**Pseudomonas aeruginosa dnaE (DNA polymerase III subunit alpha)**

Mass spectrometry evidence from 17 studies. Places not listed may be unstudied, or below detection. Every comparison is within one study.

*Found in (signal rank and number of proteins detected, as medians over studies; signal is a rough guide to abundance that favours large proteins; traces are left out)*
cultured cells (Pseudomonas aeruginosa with Pseudomonas phage WCHPA-P1) — rank 520 of 3400 (1 study)
cultured cells (Pseudomonas aeruginosa with Pseudomonas phage phiKZ) — rank 530 of 3000 (2 studies, 230 to 820)
cultured cells — rank 820 of 2800 (15 studies, middle half 430 to 1200)
intracellular in epithelial cells (Pseudomonas aeruginosa with Homo sapiens) — rank 1700 of 4200 (1 study)
pellicle biofilm — rank 1200 of 1800 (1 study)

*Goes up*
nutrient-replete growth vs 48 h nitrogen starvation [Pseudomonas aeruginosa UCBPP-PA14 cells in MOPS minimal medium]: 25× (n=4)